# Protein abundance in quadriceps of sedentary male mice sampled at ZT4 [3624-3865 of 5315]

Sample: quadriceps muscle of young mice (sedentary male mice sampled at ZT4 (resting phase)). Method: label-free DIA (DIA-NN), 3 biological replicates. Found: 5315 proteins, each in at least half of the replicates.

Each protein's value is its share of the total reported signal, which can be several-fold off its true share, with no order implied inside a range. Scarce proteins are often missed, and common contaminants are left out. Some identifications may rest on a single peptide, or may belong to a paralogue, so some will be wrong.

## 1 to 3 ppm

| gene name | protein |
| --- | --- |
| 1810009N02Rik | Uncharacterized protein |
| Aacs | Acetoacetyl-CoA synthetase |
| Aamp | Angio-associated migratory cell protein |
| Abcc5 | ATP-binding cassette sub-family C member 5 |
| Abi1 | Abl interactor 1 |
| Abracl | Costars family protein ABRACL |
| Acsf2 | Medium-chain acyl-CoA ligase ACSF2, mitochondrial |
| Afg3l1 | Mitochondrial inner membrane m-AAA protease component AFG3L1 |
| Agpat5 | 1-acyl-sn-glycerol-3-phosphate acyltransferase epsilon |
| Agrn | Agrin |
| Akap9 | A kinase anchor protein 9 |
| Apbb2 | Amyloid beta precursor protein binding family B member 2 |
| Arhgap10 | Rho GTPase-activating protein 10 |
| Arhgef1 | Rho guanine nucleotide exchange factor 1 |
| Arhgef6 | Rho guanine nucleotide exchange factor 6 |
| Asb13 | Ankyrin repeat and SOCS box protein 13 |
| Ascc3 | Activating signal cointegrator 1 complex subunit 3 |
| Atp2b2 | Plasma membrane calcium-transporting ATPase 2 |
| Bcas3 | BCAS3 microtubule associated cell migration factor |
| Borcs6 | BLOC-1-related complex subunit 6 |
| Bsdc1 | BSD domain-containing protein 1 |
| Ccar1 | Cell division cycle and apoptosis regulator protein 1 |
| Ccz1 | Vacuolar fusion protein CCZ1 homolog |
| Cd99l2 | CD99 antigen-like protein 2 |
| Cdk16 | Cyclin-dependent kinase 16 |
| Celf2 | CUGBP, Elav-like family member 2 |
| Cert1 | Ceramide transfer protein |
| Ces1b | Carboxylic ester hydrolase |
| Chchd1 | Small ribosomal subunit protein mS37 |
| Cherp | Calcium homeostasis endoplasmic reticulum protein |
| Chkb | Choline/ethanolamine kinase |
| Commd1 | COMM domain-containing protein 1 |
| Cox14 | Cytochrome c oxidase assembly protein COX14 |
| Csad | Cysteine sulfinic acid decarboxylase |
| Csnk1g3 | Casein kinase I isoform gamma-3 |
| Csnk2a2 | Casein kinase II subunit alpha' |
| Ctnnb1 | Catenin beta-1 |
| Ctsf | Cathepsin F |
| Cuedc2 | CUE domain-containing protein 2 |
| Cwc27 | Spliceosome-associated protein CWC27 homolog |
| Cyb5b | Cytochrome b5 type B |
| Cybc1 | Cytochrome b-245 chaperone 1 |
| Dbnl | Drebrin-like protein |
| Ddhd2 | Triacylglycerol hydrolase DDHD2 |
| Ddx46 | Probable ATP-dependent RNA helicase DDX46 |
| Dennd4b | DENN domain-containing protein 4B |
| Dgkz | Diacylglycerol kinase |
| Dnajc25 | DnaJ homolog subfamily C member 25 |
| Dnajc30 | DnaJ homolog subfamily C member 30, mitochondrial |
| Dock9 | Dock9 protein |
| Drap1 | Dr1-associated corepressor |
| Dtd2 | D-aminoacyl-tRNA deacylase 2 |
| Dynlt1 | Dynein light chain Tctex-type 1 |
| Ebp | 3-beta-hydroxysteroid-Delta(8),Delta(7)-isomerase |
| Eef2k | Eukaryotic elongation factor 2 kinase |
| Enpp1 | Ectonucleotide pyrophosphatase/phosphodiesterase family member 1 |
| env | Envelope polyprotein |
| Esam | Endothelial cell-selective adhesion molecule |
| Exoc5 | Exocyst complex component 5 |
| Exoc6 | Exocyst complex component 6 |
| Exog | Nuclease EXOG, mitochondrial |
| Fadd | FAS-associated death domain protein |
| Fam120b | Constitutive coactivator of peroxisome proliferator-activated receptor gamma |
| Fam98c | Family with sequence similarity 98, member C |
| Fbxw5 | F-box/WD repeat-containing protein 5 |
| Fgf13 | Fibroblast growth factor 13 |
| Fhip1a | FHF complex subunit HOOK-interacting protein 1A |
| Fhip2a | FHF complex subunit HOOK interacting protein 2A |
| Fmc1 | Protein FMC1 homolog |
| Fmo5 | Flavin-containing monooxygenase 5 |
| Gabarap | Gamma-aminobutyric acid receptor-associated protein |
| Gadd45gip1 | Large ribosomal subunit protein mL64 |
| Galk2 | N-acetylgalactosamine kinase |
| Ggt5 | Glutathione hydrolase 5 proenzyme |
| Glt28d2 | UDP-N-acetylglucosamine transferase subunit ALG13 |
| Gng2 | Guanine nucleotide-binding protein G(I)/G(S)/G(O) subunit gamma-2 |
| Gnpda2 | Glucosamine-6-phosphate deaminase 2 |
| Grsf1 | G-rich sequence factor 1 |
| Gstt3 | Glutathione S-transferase theta-3 |
| Herc1 | HECT-type E3 ubiquitin transferase |
| Hexa | Beta-hexosaminidase subunit alpha |
| Hlcs | Biotin--protein ligase |
| Hpcal1 | Hippocalcin-like protein 1 |
| Hsbp1 | Heat shock factor-binding protein 1 |
| Htatip2 | Protein HTATIP2 |
| Icam2 | Intercellular adhesion molecule 2 |
| Impa2 | Inositol monophosphatase 2 |
| Inpp4b | Type II inositol 3,4-bisphosphate 4-phosphatase |
| Insr | Insulin receptor |
| Irf2bpl | Probable E3 ubiquitin-protein ligase IRF2BPL |
| Irgq | Immunity-related GTPase family Q protein |
| Jam2 | Junctional adhesion molecule B |
| Jmy | Junction-mediating and -regulatory protein |
| Kif2a | Kinesin-like protein KIF2A |
| Larp4b | La-related protein 4B |
| Lima1 | LIM domain and actin-binding protein 1 |
| Lmod1 | Leiomodin-1 |
| Lrrc14b | Leucine-rich repeat-containing protein 14B |
| Lrrc30 | Leucine-rich repeat-containing protein 30 |
| Lztfl1 | Leucine zipper transcription factor-like protein 1 |
| M6pr | Cation-dependent mannose-6-phosphate receptor |
| Map1b | Microtubule-associated protein 1B |
| Map2k7 | Dual specificity mitogen-activated protein kinase kinase 7 |
| Masp1 | Mannan-binding lectin serine protease 1 |
| Mbl2 | Mannose-binding protein C |
| Mcfd2 | Multiple coagulation factor deficiency protein 2 homolog |
| Metap1d | Methionine aminopeptidase 1D, mitochondrial |
| Mien1 | Migration and invasion enhancer 1 |
| Mon2 | Protein MON2 homolog |
| Mrpl43 | Large ribosomal subunit protein mL43 |
| Mrpl57 | Large ribosomal subunit protein mL63 |
| Mrps12 | Small ribosomal subunit protein uS12m |
| Mrps25 | Small ribosomal subunit protein mS25 |
| Mtif2 | Translation initiation factor IF-2, mitochondrial |
| Mtpap | Poly(A) RNA polymerase, mitochondrial |
| Mtr | Methionine synthase |
| Mvk | Mevalonate kinase |
| Myadml2 | Myeloid-associated differentiation marker-like protein 2 |
| Myg1 | MYG1 exonuclease |
| Myh6 | Myosin-6 |
| Myo1d | Unconventional myosin-Id |
| Naa20 | N-alpha-acetyltransferase 20 |
| Narf | Nuclear prelamin A recognition factor |
| Ncdn | Neurochondrin |
| Nde1 | Nuclear distribution protein nudE homolog 1 |
| Neurl2 | Neuralized-like protein 2 |
| Nos3 | Nitric oxide synthase 3 |
| Npl | N-acetylneuraminate lyase |
| Nup54 | Nuclear pore complex protein Nup54 |
| Optn | Optineurin |
| Palmd | Palmdelphin |
| Pcbd2 | 4a-hydroxytetrahydrobiopterin dehydratase |
| Pcna | Proliferating cell nuclear antigen |
| Pcolce | Procollagen C-endopeptidase enhancer 1 |
| Pdcd2 |  |
| Pde4dip | Phosphodiesterase 4D interacting protein (myomegalin) |
| Pde6d | Retinal rod rhodopsin-sensitive cGMP 3',5'-cyclic phosphodiesterase subunit delta |
| Pdf | Peptide deformylase, mitochondrial |
| Pdxp | Chronophin |
| Pex11b | Peroxisomal membrane protein 11B |
| Pf4 | Platelet factor 4 |
| Phyh | Phytanoyl-CoA dioxygenase, peroxisomal |
| Pik3cd | Phosphatidylinositol 4,5-bisphosphate 3-kinase catalytic subunit delta isoform |
| Pkn2 | Serine/threonine-protein kinase N2 |
| Pla2g12a | Group XIIA secretory phospholipase A2 |
| Plcb4 | 1-phosphatidylinositol 4,5-bisphosphate phosphodiesterase |
| Plpp1 | Phospholipid phosphatase 1 |
| Plxna1 | Plexin-A1 |
| Pnkp | Bifunctional polynucleotide phosphatase/kinase |
| Pnpla2 | Patatin-like phospholipase domain-containing protein 2 |
| Polr2h | DNA-directed RNA polymerases I, II, and III subunit RPABC3 |
| Polr2l | DNA-directed RNA polymerases I, II, and III subunit RPABC5 |
| Ppip5k1 | Inositol hexakisphosphate and diphosphoinositol-pentakisphosphate kinase 1 |
| Ppl | Periplakin |
| Ppp1r12c | Protein phosphatase 1 regulatory subunit 12C |
| Praf2 | PRA1 family protein 2 |
| Psmg3 | Proteasome assembly chaperone 3 |
| Ptcd2 | Pentatricopeptide repeat-containing protein 2, mitochondrial |
| Ptdss2 | Phosphatidylserine synthase 2 |
| Ptgr1 | Prostaglandin reductase 1 |
| Ptp4a1 | Protein tyrosine phosphatase type IVA 1 |
| Ptprm | Receptor-type tyrosine-protein phosphatase mu |
| Pxdn | Peroxidasin homolog |
| Q91WD4 | UPF0415 protein C7orf25 homolog |
| Qsox1 | Sulfhydryl oxidase 1 |
| Rab24 | Ras-related protein Rab-24 |
| Raph1 | Ras association (RalGDS/AF-6) and pleckstrin homology domains 1 |
| Rasip1 | Ras-interacting protein 1 |
| Rdh11 | Retinol dehydrogenase 11 |
| Rdh13 | Retinol dehydrogenase 13 |
| Rmc1 | Regulator of MON1-CCZ1 complex |
| Rnaset2a/Rnaset2b | Ribonuclease T2-A |
| Rnf121 | E3 ubiquitin ligase Rnf121 |
| Rnps1 | RNA-binding protein with serine-rich domain 1 |
| Scrib | Protein scribble homolog |
| Sdf2l1 | Stromal cell-derived factor 2-like protein 1 |
| Sec24d | SEC24 homolog D, COPII coat complex component |
| Selenop | Selenoprotein P |
| Serinc1 | Serine incorporator 1 |
| Sf3a1 | Splicing factor 3A subunit 1 |
| Sh3glb2 | Endophilin-B2 |
| Shc1 | SHC-transforming protein 1 |
| Shisa4 | Protein shisa-4 |
| Slc25a46 | Mitochondrial outer membrane protein SLC25A46 |
| Slc27a3 | Long-chain fatty acid transport protein 3 |
| Slc9a6 | Sodium/hydrogen exchanger 6 |
| Slfn5 | Schlafen family member 5 |
| Smco1 | Single-pass membrane and coiled-coil domain-containing protein 1 |
| Snrnp70 | U1 small nuclear ribonucleoprotein 70 kDa |
| Snrpa | U1 small nuclear ribonucleoprotein A |
| Snrpf | Small nuclear ribonucleoprotein F |
| Snx14 | Sorting nexin-14 |
| Snx18 | Sorting nexin |
| Snx9 | Sorting nexin-9 |
| Son | Son DNA binding protein |
| Spag7 | Sperm-associated antigen 7 |
| Spast | Spastin |
| Srm | Spermidine synthase |
| Srp19 | Signal recognition particle 19 kDa protein |
| Srpk3 | SRSF protein kinase 3 |
| Srsf5 | Serine/arginine-rich splicing factor 5 |
| Stub1 | E3 ubiquitin-protein ligase CHIP |
| Stx18 | Syntaxin-18 |
| Sugp2 | SURP and G-patch domain-containing protein 2 |
| Supt4h1a/Supt4h1b | Transcription elongation factor SPT4-A |
| Tbc1d22a | TBC1 domain family member 22A |
| Tbce | Tubulin-specific chaperone E |
| Tbl2 | Transducin beta-like protein 2 |
| TCAIM | T-cell activation inhibitor, mitochondrial |
| Tdrd3 | Tudor domain-containing protein 3 |
| Them4 | Acyl-coenzyme A thioesterase THEM4 |
| Thumpd1 | THUMP domain-containing protein 1 |
| Timm10b | Mitochondrial import inner membrane translocase subunit |
| Timm22 | Mitochondrial import inner membrane translocase subunit Tim22 |
| Tlcd4 | TLC domain-containing protein 4 |
| Tmcc1 | Transmembrane and coiled-coil domains protein 1 |
| Tmem214 | Transmembrane protein 214 |
| Tmsb15l | Thymosin beta 15b like |
| Tns2 | Tensin-2 |
| Tprg1l | Tumor protein p63-regulated gene 1-like protein |
| Trappc10 | Trafficking protein particle complex subunit 10 |
| Trex1 | Three-prime repair exonuclease 1 |
| Trim32 | E3 ubiquitin-protein ligase TRIM32 |
| Trim63 | Tripartite motif-containing 63 |
| Tsc22d1 | TSC22 domain family protein 1 |
| Tsc22d3 | TSC22 domain family protein 3 |
| Ttc1 | Tetratricopeptide repeat protein 1 |
| Twf1 | Twinfilin-1 |
| Txndc9 | Thioredoxin domain-containing protein 9 |
| Txnrd3 | Thioredoxin reductase 3 |
| Uap1 | UDP-N-acetylhexosamine pyrophosphorylase |
| Uba5 | Ubiquitin-like modifier-activating enzyme 5 |
| Ubfd1 | Ubiquitin domain-containing protein UBFD1 |
| Ubqln2 | Ubiquilin-2 |
| Ubr2 | E3 ubiquitin-protein ligase UBR2 |
| Vps16 | Vacuolar protein sorting-associated protein 16 homolog |
| Vps41 | Vacuolar protein sorting-associated protein 41 homolog |
| Vps52 | Vacuolar protein sorting-associated protein 52 homolog |
| Wdr45b | WD repeat domain phosphoinositide-interacting protein 3 |
| Wipi2 | WD repeat domain phosphoinositide-interacting protein 2 |
| Xpnpep3 | Xaa-Pro aminopeptidase 3 |
| Ythdc2 | 3'-5' RNA helicase YTHDC2 |